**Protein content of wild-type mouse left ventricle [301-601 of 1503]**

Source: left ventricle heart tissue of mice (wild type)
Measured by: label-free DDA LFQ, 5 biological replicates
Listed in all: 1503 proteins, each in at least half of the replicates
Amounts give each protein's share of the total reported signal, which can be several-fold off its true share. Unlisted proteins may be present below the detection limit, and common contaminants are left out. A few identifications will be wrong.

Apoa4 | 210 ppm
Fam162a | 210 ppm
Tln1 | 200 ppm
Slc25a20 | 200 ppm
Oat | 200 ppm
Coq8a | 200 ppm
Opa1 | 200 ppm
Tuba4a | 200 ppm
Wdr1 | 200 ppm
Ndufb9 | 200 ppm
Ndufs7 | 190 ppm
Ndufb3 | 190 ppm
Hnrnpk | 190 ppm
Mmut | 190 ppm
Sdhc | 190 ppm
Ndufv3 | 190 ppm
Atp5mk | 190 ppm
Fgg | 190 ppm
Hibadh | 180 ppm
Cox7a2 | 180 ppm
Mtx2 | 180 ppm
Dbi | 180 ppm
Gc | 180 ppm
Hsp90b1 | 180 ppm
Trap1 | 180 ppm
Glud1 | 180 ppm
Cdh2 | 180 ppm
Hpx | 180 ppm
Mtnd4 | 180 ppm
Uqcr10 | 170 ppm
Fga | 170 ppm
Plin4 | 170 ppm
Psap | 170 ppm
Ndufa3 | 170 ppm
Fkbp1a | 170 ppm
Capzb | 160 ppm
Mccc1 | 160 ppm
Anxa5 | 160 ppm
Cfl2 | 160 ppm
Eif5a | 160 ppm
Hspa4 | 160 ppm
Iars2 | 160 ppm
Apoa2 | 160 ppm
Cavin2 | 160 ppm
Ola1 | 160 ppm
Pgam1 | 150 ppm
Acadsb | 150 ppm
Serpina1b | 150 ppm
Acad10 | 150 ppm
Ivd | 150 ppm
Pdia3 | 150 ppm
Pfn1 | 150 ppm
Acad9 | 150 ppm
Dbt | 150 ppm
Ndufb1 | 150 ppm
Fgb | 150 ppm
Mtch2 | 140 ppm
Capza2 | 140 ppm
Nampt | 140 ppm
Calr | 140 ppm
S100a1 | 140 ppm
Cat | 140 ppm
Eef1a1 | 140 ppm
Hmgb1 | 140 ppm
Mccc2 | 140 ppm
Npepps | 140 ppm
Cdh13 | 140 ppm
Apoo | 140 ppm
Flna | 140 ppm
Rnh1 | 140 ppm
Prkar1a | 140 ppm
Pcmt1 | 140 ppm
Hint2 | 140 ppm
Maob | 130 ppm
Ppp1cb | 130 ppm
Letm1 | 130 ppm
Apool | 130 ppm
Plin3 | 130 ppm
Ctsd | 130 ppm
Bcl2l13 | 130 ppm
Canx | 130 ppm
Hspb7 | 130 ppm
Bckdha | 130 ppm
Dnm1l | 130 ppm
Ak2 | 130 ppm
P4hb | 130 ppm
Eci2 | 130 ppm
Rpsa | 130 ppm
Ppp1r12b | 130 ppm
Cfl1 | 130 ppm
Eef1d | 130 ppm
Clybl | 130 ppm
Dst | 130 ppm, detected in 4 of 5
Spr | 130 ppm
Ddt | 130 ppm
Lmnb1 | 120 ppm
Ppif | 120 ppm
Ppa2 | 120 ppm
Mtnd5 | 120 ppm
Txn | 120 ppm
Ces1d | 120 ppm
Ca1 | 120 ppm
Stip1 | 120 ppm
Gnb2 | 120 ppm
Sptb | 120 ppm
Calm3/Calm2/Calm1/… | 120 ppm
Xirp1 | 120 ppm
Auh | 120 ppm
Synpo2l | 120 ppm
Arhgdia | 120 ppm
Rack1 | 120 ppm
Ak3 | 110 ppm
Mpc1 | 110 ppm
Rplp2 | 110 ppm
Ndufb6 | 110 ppm
Pcbp1 | 110 ppm
Tpt1 | 110 ppm
Blvrb | 110 ppm
Camk2d | 110 ppm
Ndufb7 | 110 ppm
Ywhab | 110 ppm
Adk | 110 ppm
Col4a1 | 110 ppm
Actn4 | 110 ppm
Dstn | 110 ppm
Dpysl2 | 110 ppm
Hsd17b8 | 110 ppm
Pgm5 | 110 ppm
Hnrnpu | 110 ppm
Pdlim1 | 110 ppm
Dysf | 110 ppm
Smpx | 110 ppm
Eef1g | 110 ppm
Bckdhb | 110 ppm
Fkbp3 | 110 ppm
Afg3l2 | 110 ppm
Gsn | 110 ppm
Kng1 | 110 ppm
Map4 | 110 ppm
C1qbp | 100 ppm
Kif5b | 100 ppm
Glod4 | 100 ppm
Perm1 | 100 ppm
Cyb5a | 100 ppm
Me3 | 100 ppm
Timm13 | 99 ppm
Myl6 | 98 ppm
Nceh1 | 98 ppm
Fhl1 | 98 ppm
Vapa | 97 ppm
Eif4a1 | 97 ppm
Acyp2 | 97 ppm
Fermt2 | 96 ppm
Hnrnpa3 | 96 ppm
Ndufa11 | 96 ppm
Itgb1 | 96 ppm
Ube2n | 95 ppm
Arf1/Arf3/Arf2 | 95 ppm
Hnrnpl | 95 ppm
Ces1c | 95 ppm
Slc8a1 | 95 ppm
Adh5 | 95 ppm
Grpel1 | 94 ppm
Hhatl | 94 ppm
Dsg2 | 94 ppm
Cavin4 | 93 ppm
Timm44 | 92 ppm
Mpi | 92 ppm
Cct3 | 92 ppm
Slmap | 91 ppm
Ptges2 | 91 ppm
Cct2 | 91 ppm
Ahcy | 91 ppm
Gja1 | 91 ppm
Sh3bgr | 91 ppm
Eif3a | 90 ppm
Rab1b | 90 ppm
Acad8 | 89 ppm
Cp | 89 ppm
Micos13 | 89 ppm
Slc16a1 | 88 ppm
Akr7a2 | 88 ppm
Tcp1 | 87 ppm
Rps4x | 87 ppm
Gstk1 | 87 ppm
Plg | 86 ppm
Phpt1 | 86 ppm
Txnrd2 | 86 ppm
Gnai2 | 85 ppm
Kpnb1 | 85 ppm
Tagln2 | 85 ppm
Ctnna3 | 85 ppm
Actn1 | 84 ppm
Lypla1 | 83 ppm
Myo18a | 83 ppm
Coq6 | 83 ppm
Tagln | 83 ppm
Tubb5 | 83 ppm
Nexn | 83 ppm
Ckb | 83 ppm
Cbr1 | 83 ppm
Sccpdh | 82 ppm
Gyg1 | 82 ppm
Scp2 | 82 ppm
Adipoq | 82 ppm
Cand2 | 82 ppm
Fabp5 | 81 ppm
Coq5 | 81 ppm
Fahd1 | 81 ppm
Ran | 81 ppm
Rps3 | 81 ppm
Myo1c | 80 ppm
Aldh5a1 | 80 ppm
Ube2l3 | 80 ppm
Rplp0 | 79 ppm
Serpinh1 | 79 ppm
Nutf2 | 78 ppm
Ank2 | 78 ppm
Mpst | 77 ppm
Coq3 | 77 ppm
Fis1 | 77 ppm
Mgst3 | 77 ppm
Eprs1 | 77 ppm
Idh1 | 76 ppm
Txlnb | 76 ppm
Rps3a | 76 ppm
Tsfm | 75 ppm
Col1a1 | 74 ppm
Lap3 | 74 ppm
Alad | 74 ppm
Ptgr2 | 73 ppm
Adss1 | 73 ppm
Mlycd | 73 ppm
Col4a2 | 72 ppm
Qdpr | 72 ppm
Sfpq | 72 ppm
Cct6a | 72 ppm
Lpl | 72 ppm
Psme1 | 72 ppm
Speg | 72 ppm
Vapb | 72 ppm
Psmd2 | 71 ppm
Usp5 | 70 ppm
H1-4 | 70 ppm
Crip1 | 70 ppm
Lum | 70 ppm
Chchd2 | 70 ppm
Nrap | 70 ppm
Atad1 | 70 ppm
Cct8 | 70 ppm
Msra | 69 ppm
Rplp1 | 69 ppm
Dnaja2 | 68 ppm
Rps14 | 68 ppm
Rps8 | 68 ppm
Dnm2 | 68 ppm
Nt5c3a | 68 ppm
Ilk | 68 ppm
Grhpr | 67 ppm
Lama4 | 67 ppm
Col15a1 | 67 ppm
Hnrnph2 | 67 ppm
Rps7 | 66 ppm
Akr1b8 | 66 ppm
Cyb5r3 | 66 ppm
Rps12 | 66 ppm
Cmya5 | 65 ppm
Cct5 | 65 ppm
Bdh1 | 65 ppm
Uchl3/Uchl4 | 65 ppm
Fn1 | 65 ppm
Clic4 | 65 ppm
Anp32a | 65 ppm
Clu | 64 ppm
Hnrnpm | 64 ppm
Pmpca | 64 ppm
Hsp90aa1 | 64 ppm
Pdk2 | 64 ppm
Gfm1 | 63 ppm
Pgls | 63 ppm
Apobec2 | 63 ppm
Nppa | 63 ppm
Gmpr | 62 ppm
Nfs1 | 62 ppm
Rtn4ip1 | 62 ppm
Ctnnb1 | 62 ppm
Nit2 | 62 ppm
Synpo2 | 61 ppm
Serbp1 | 61 ppm
Ybx1 | 60 ppm
Vps35 | 60 ppm
Ywhah | 59 ppm
Ppp2ca/Ppp2cb | 59 ppm
Nid2 | 59 ppm
Bphl | 59 ppm
Sdr39u1 | 58 ppm
Ncl | 58 ppm
Dnpep | 58 ppm
Apoh | 58 ppm
Psmb5 | 58 ppm
Pacsin2 | 58 ppm